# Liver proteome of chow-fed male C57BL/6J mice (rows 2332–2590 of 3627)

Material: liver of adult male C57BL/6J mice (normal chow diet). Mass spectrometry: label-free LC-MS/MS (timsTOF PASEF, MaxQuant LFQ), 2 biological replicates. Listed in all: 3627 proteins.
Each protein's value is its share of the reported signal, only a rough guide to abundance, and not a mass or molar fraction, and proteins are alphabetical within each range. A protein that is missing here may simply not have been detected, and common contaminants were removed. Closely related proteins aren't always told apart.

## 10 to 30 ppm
* Abcb6 – ATP-binding cassette sub-family B member 6
* Abcb8 – Mitochondrial potassium channel ATP-binding subunit
* Abcf3 – ATP-binding cassette sub-family F member 3
* Abraxas2 – BRISC complex subunit Abraxas 2
* Acmsd – 2-amino-3-carboxymuconate-6-semialdehyde decarboxylase
* Agmo – Alkylglycerol monooxygenase
* Ago2 – Protein argonaute-2
* Ahctf1 – Protein ELYS
* Aip – AH receptor-interacting protein
* Alg2 – Alpha-1,3/1,6-mannosyltransferase ALG2
* Alg5 – Dolichyl-phosphate beta-glucosyltransferase
* Als2 – Alsin
* Ank1 – Ankyrin-1
* Ankrd28 – Serine/threonine-protein phosphatase 6 regulatory ankyrin repeat subunit A
* Aox2 – Aldehyde oxidase 2
* Ap2s1 – AP-2 complex subunit sigma
* Ap3m1 – AP-3 complex subunit mu-1
* Arhgap35 – Rho GTPase-activating protein 35
* Arhgef1 – Rho guanine nucleotide exchange factor 1
* Arl3 – ADP-ribosylation factor-like protein 3
* Armc1 – Armadillo repeat-containing protein 1
* Arpc5 – Actin-related protein 2/3 complex subunit 5
* Ate1 – Arginyl-tRNA--protein transferase 1
* Atp10d – Phospholipid-transporting ATPase VD
* Atp6v1f – V-type proton ATPase subunit F
* Atxn2 – Ataxin-2
* Atxn2l – Ataxin-2-like protein
* Bcas2 – Pre-mRNA-splicing factor SPF27
* Bcas3 – BCAS3 microtubule associated cell migration factor
* Bid – BH3-interacting domain death agonist
* Bnip1 – Vesicle transport protein SEC20
* Cars2 – Probable cysteine--tRNA ligase, mitochondrial
* Cavin1 – Caveolae-associated protein 1
* Ccar2 – Cell cycle and apoptosis regulator protein 2
* Ccdc93 – Coiled-coil domain-containing protein 93
* Cdh1 – Cadherin-1
* Cgnl1 – Cingulin-like protein 1
* Chd4 – Chromodomain-helicase-DNA-binding protein 4
* Chkb – Choline/ethanolamine kinase
* Chmp4b – Charged multivesicular body protein 4b
* Ciao1 – Probable cytosolic iron-sulfur protein assembly protein CIAO1
* Ckap4 – Cytoskeleton-associated protein 4
* Clcc1 – Chloride channel CLIC-like protein 1
* Cldn3 – Claudin-3
* Commd3 – COMM domain-containing protein 3
* Cotl1 – Coactosin-like protein
* Creld1 – Protein disulfide isomerase Creld1
* Csnk1a1 – Casein kinase I isoform alpha
* Ctbp1 – C-terminal-binding protein 1
* Cul5 – Cullin-5
* Cxadr – Coxsackievirus and adenovirus receptor homolog
* Cyp2b10 – Cytochrome P450 2B10
* Cyp4b1 – Cytochrome P450 4B1
* Dcakd – Dephospho-CoA kinase domain-containing protein
* Dcn – Decorin
* Ddx42 – ATP-dependent RNA helicase DDX42
* Dek – Protein DEK
* Dgat1 – Diacylglycerol O-acyltransferase 1
* Dhrs3 – Short-chain dehydrogenase/reductase 3
* Dis3l2 – DIS3-like exonuclease 2
* Dnajb12 – DnaJ homolog subfamily B member 12
* Dnajc5 – DnaJ homolog subfamily C member 5
* Dnajc7 – DnaJ homolog subfamily C member 7
* Dnase2 – Deoxyribonuclease-2-alpha
* Dpm1 – Dolichol-phosphate mannosyltransferase subunit 1
* Dpp9 – Dipeptidyl peptidase 9
* Ecm1 – Extracellular matrix protein 1
* Ecsit – Evolutionarily conserved signaling intermediate in Toll pathway, mitochondrial
* Efl1 – Elongation factor-like GTPase 1
* Eif2b4 – Translation initiation factor eIF2B subunit delta
* Elovl5 – Very long chain fatty acid elongase 5
* Emc3 – ER membrane protein complex subunit 3
* Emc7 – Endoplasmic reticulum membrane protein complex subunit 7
* Emd – Emerin
* Emilin1 – EMILIN-1
* Enpp3 – Ectonucleotide pyrophosphatase/phosphodiesterase family member 3
* Epb41l1 – Band 4.1-like protein 1
* Epm2aip1 – EPM2A-interacting protein 1
* Esyt2 – Extended synaptotagmin-2
* Exoc4 – Exocyst complex component 4
* F11r – Junctional adhesion molecule A
* Fabp4 – Fatty acid-binding protein, adipocyte
* Faf1 – FAS-associated factor 1
* Fam114a1 – Protein Noxp20
* Fam114a2 – Protein FAM114A2
* Fcho2 – F-BAR domain only protein 2
* Fxr1 – RNA-binding protein FXR1
* Fyco1 – FYVE and coiled-coil domain-containing protein 1
* Gapvd1 – GTPase-activating protein and VPS9 domain-containing protein 1
* Gmfb – Glia maturation factor beta
* Gpcpd1 – Glycerophosphocholine phosphodiesterase GPCPD1
* Gprin3 – G protein-regulated inducer of neurite outgrowth 3
* Gstm5 – Glutathione S-transferase Mu 5
* Hdac1 – Histone deacetylase 1
* Hint3 – Adenosine 5'-monophosphoramidase HINT3
* Hip1r – Huntingtin-interacting protein 1-related protein
* Hnrnpdl – Heterogeneous nuclear ribonucleoprotein D-like
* Hs1bp3 – HCLS1-binding protein 3
* Hspa2 – Heat shock-related 70 kDa protein 2
* Igf2r – Cation-independent mannose-6-phosphate receptor
* Irf3 – Interferon regulatory factor 3
* Isca2 – Iron-sulfur cluster assembly 2 homolog, mitochondrial
* Isoc2b – Isochorismatase domain-containing protein 2B
* Ist1 – IST1 homolog
* Itga5 – Integrin alpha-5
* Itsn1 – Intersectin-1
* Kank2 – KN motif and ankyrin repeat domain-containing protein 2
* Kctd12 – BTB/POZ domain-containing protein KCTD12
* Kif1b – Kinesin-like protein KIF1B
* Kpna4 – Importin subunit alpha-3
* Lamtor1 – Ragulator complex protein LAMTOR1
* Lamtor3 – Ragulator complex protein LAMTOR3
* Lclat1 – Lysocardiolipin acyltransferase 1
* Lgals8 – Galectin-8
* Lims1 – LIM and senescent cell antigen-like-containing domain protein 1
* Lmf2 – Lipase maturation factor 2
* Luc7l3 – Luc7-like protein 3
* Lyn – Tyrosine-protein kinase Lyn
* Man2b2 – Epididymis-specific alpha-mannosidase
* Man2c1 – Alpha-mannosidase 2C1
* Map2k1 – Dual specificity mitogen-activated protein kinase kinase 1
* Map2k4 – Dual specificity mitogen-activated protein kinase kinase 4
* Mbl1 – Mannose-binding protein A
* Mboat7 – Membrane-bound acylglycerophosphatidylinositol O-acyltransferase MBOAT7
* Mff – Mitochondrial fission factor
* Mgst3 – Glutathione S-transferase 3, mitochondrial
* Mipep – Mitochondrial intermediate peptidase
* Mlxipl – Carbohydrate-responsive element-binding protein
* Mocs3 – Adenylyltransferase and sulfurtransferase MOCS3
* Mprip – Myosin phosphatase Rho-interacting protein
* Mrpl16 – Large ribosomal subunit protein uL16m
* Mrpl23 – Large ribosomal subunit protein uL23m
* Mrpl32 – Large ribosomal subunit protein bL32m
* Mrps17 – Small ribosomal subunit protein uS17m
* Mrps25 – Small ribosomal subunit protein mS25
* Msh6 – DNA mismatch repair protein Msh6
* Msi2 – RNA-binding protein Musashi homolog 2
* Msrb1 – Methionine-R-sulfoxide reductase B1
* Mtfp1 – Mitochondrial fission process protein 1
* Mtnd1 – NADH-ubiquinone oxidoreductase chain 1
* Myo1d – Unconventional myosin-Id
* Nagk – N-acetyl-D-glucosamine kinase
* Napg – Gamma-soluble NSF attachment protein
* Ndufb1 – NADH dehydrogenase [ubiquinone] 1 beta subcomplex subunit 1
* Ninj1 – Ninjurin-1
* Nipsnap2 – Protein NipSnap homolog 2
* Nisch – Nischarin
* Nmnat1 – Nicotinamide/nicotinic acid mononucleotide adenylyltransferase 1
* Nolc1 – Nucleolar and coiled-body phosphoprotein 1
* Npc1 – NPC intracellular cholesterol transporter 1
* Nudt4 – Diphosphoinositol polyphosphate phosphohydrolase 2
* Nup93 – Nuclear pore complex protein Nup93
* Nup98 – Nuclear pore complex protein Nup98-Nup96
* Odr4 – Protein odr-4 homolog
* Optn – Optineurin
* Oxnad1 – Oxidoreductase NAD-binding domain-containing protein 1
* Oxr1 – Oxidation resistance protein 1
* P01843 – Ig lambda-1 chain C region
* Pabpn1 – Polyadenylate-binding protein 2
* Palld – Palladin
* Pam16 – Mitochondrial import inner membrane translocase subunit TIM16
* Parp4 – Protein mono-ADP-ribosyltransferase PARP4
* Pef1 – Peflin
* Pelo – Protein pelota homolog
* Pex11b – Peroxisomal membrane protein 11B
* Pex3 – Peroxisomal biogenesis factor 3
* Pex7 – Peroxisomal targeting signal 2 receptor
* Phka2 – Phosphorylase b kinase regulatory subunit alpha, liver isoform
* Plch1 – 1-phosphatidylinositol 4,5-bisphosphate phosphodiesterase eta-1
* Plrg1 – Pleiotropic regulator 1
* Pnkp – Bifunctional polynucleotide phosphatase/kinase
* Pnn – Pinin
* Ppm1f – Protein phosphatase 1F
* Ppm1g – Protein phosphatase 1G
* Ppp6c – Serine/threonine-protein phosphatase 6 catalytic subunit
* Prpf3 – U4/U6 small nuclear ribonucleoprotein Prp3
* Prxl2b – Prostamide/prostaglandin F synthase
* Psip1 – PC4 and SFRS1-interacting protein
* Psme4 – Proteasome activator complex subunit 4
* Psmf1 – Proteasome inhibitor PI31 subunit
* Ptms – Parathymosin
* Pxn – Paxillin
* Pym1 – Partner of Y14 and mago
* Qki – KH domain-containing RNA-binding protein QKI
* Rab22a – Ras-related protein Rab-22A
* Rab35 – Ras-related protein Rab-35
* Rad23a – UV excision repair protein RAD23 homolog A
* Rars2 – Probable arginine--tRNA ligase, mitochondrial
* Rbm3 – RNA-binding protein 3
* Rhog – Rho-related GTP-binding protein RhoG
* Rps27 – Small ribosomal subunit protein eS27
* Rsl1d1 – Ribosomal L1 domain-containing protein 1
* S100a10 – Protein S100-A10
* Sart1 – U4/U6.U5 tri-snRNP-associated protein 1
* Sart3 – Spliceosome associated factor 3, U4/U6 recycling protein
* Seh1l – Nucleoporin SEH1
* Septin10 – Septin-10
* Serpina3n – Serine protease inhibitor A3N
* Skic8 – Superkiller complex protein 8
* Slc25a25 – Mitochondrial adenyl nucleotide antiporter SLC25A25
* Slc25a45 – Solute carrier family 25 member 45
* Slc38a4 – Sodium-coupled neutral amino acid transporter 4
* Slc4a4 – Electrogenic sodium bicarbonate cotransporter 1
* Slc6a12 – Sodium- and chloride-dependent betaine transporter
* Slmap – Sarcolemmal membrane-associated protein
* Sltm – SAFB-like transcription modulator
* Smap2 – Stromal membrane-associated protein 2
* Smpd2 – Sphingomyelin phosphodiesterase 2
* Snap47 – Synaptosomal-associated protein 47
* Snrnp40 – U5 small nuclear ribonucleoprotein 40 kDa protein
* Snrpa – U1 small nuclear ribonucleoprotein A
* Snrpb2 – U2 small nuclear ribonucleoprotein B''
* Sod3 – Extracellular superoxide dismutase [Cu-Zn]
* Son – Protein SON
* Spg7 – Mitochondrial inner membrane m-AAA protease component paraplegin
* Spryd4 – SPRY domain-containing protein 4
* Spta1 – Spectrin alpha chain, erythrocytic 1
* Sqstm1 – Sequestosome-1
* Srrm2 – Serine/arginine repetitive matrix protein 2
* Stab1 – Stabilin-1
* Stam – Signal transducing adapter molecule 1
* Stau1 – Double-stranded RNA-binding protein Staufen homolog 1
* Stx12 – Syntaxin-12
* Stx5 – Syntaxin-5
* Stxbp2 – Syntaxin-binding protein 2
* Supt16h – FACT complex subunit SPT16
* Supv3l1 – ATP-dependent RNA helicase SUPV3L1, mitochondrial
* Surf1 – Surfeit locus protein 1
* Tagln – Transgelin
* Tep1 – Telomerase protein component 1
* Thoc2 – THO complex subunit 2
* Thop1 – Thimet oligopeptidase
* Thtpa – Thiamine-triphosphatase
* Tmem254 – Transmembrane protein 254
* Tmem38b – Trimeric intracellular cation channel type B
* Tmlhe – Trimethyllysine dioxygenase, mitochondrial
* Tom1 – Target of Myb1 membrane trafficking protein
* Trabd – TraB domain-containing protein
* Trmt112 – Multifunctional methyltransferase subunit TRM112-like protein
* U2surp – U2 snRNP-associated SURP motif-containing protein
* Uba3 – NEDD8-activating enzyme E1 catalytic subunit
* Ufc1 – Ubiquitin-fold modifier-conjugating enzyme 1
* Usp15 – Ubiquitin carboxyl-terminal hydrolase 15
* Usp24 – Ubiquitin carboxyl-terminal hydrolase 24
* Vamp3 – Vesicle-associated membrane protein 3
* Vnn1 – Pantetheinase
* Vps25 – Vacuolar protein-sorting-associated protein 25
* Vps26c – Vacuolar protein sorting-associated protein 26C
* Vps28 – Vacuolar protein sorting-associated protein 28 homolog
* Vps50 – Syndetin
* Washc2 – WASH complex subunit 2
* Xpot – Exportin-T
* Xrcc6 – X-ray repair cross-complementing protein 6
* Ykt6 – Synaptobrevin homolog YKT6
* Zc3hav1 – Zinc finger CCCH-type antiviral protein 1
* Zfr – Zinc finger RNA-binding protein
* Zfyve1 – Zinc finger FYVE domain-containing protein 1
* Zpr1 – Zinc finger protein ZPR1
* Zyx – Zyxin